**rga8 – Rho-GTPase-activating protein 8 in Schizosaccharomyces pombe**

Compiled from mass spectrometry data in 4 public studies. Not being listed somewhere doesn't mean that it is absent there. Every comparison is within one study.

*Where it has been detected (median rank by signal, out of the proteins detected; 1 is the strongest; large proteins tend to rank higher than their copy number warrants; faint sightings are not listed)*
- cultured cells	no. 780 of 2400 (3 studies, 760 to 1200)

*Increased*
- thiamine (3 h, slp1 repression) vs no thiamine (3 h) [fission yeast p41-nmt1:slp1 cells grown in EMM]: 1.5x (n=4)
- thiamine (4 h, slp1 repression) vs 0 h [fission yeast p41-nmt1:slp1 cells grown in EMM]: 1.8x (n=4)
- thiamine (5 h, slp1 repression) vs 0 h [fission yeast p41-nmt1:slp1 cells grown in EMM]: 2x (n=4)
- thiamine (6 h, slp1 repression) vs 0 h [fission yeast p41-nmt1:slp1 cells grown in EMM]: 2.2x (n=4)
- phosphate-free medium for 8 h vs before starvation [Schizosaccharomyces pombe whole-cell lysates]: 1.5x
- phosphate-free medium for 12 h vs before starvation [Schizosaccharomyces pombe whole-cell lysates]: 1.7x
- phosphate-free medium for 24 h vs before starvation [Schizosaccharomyces pombe whole-cell lysates]: 2x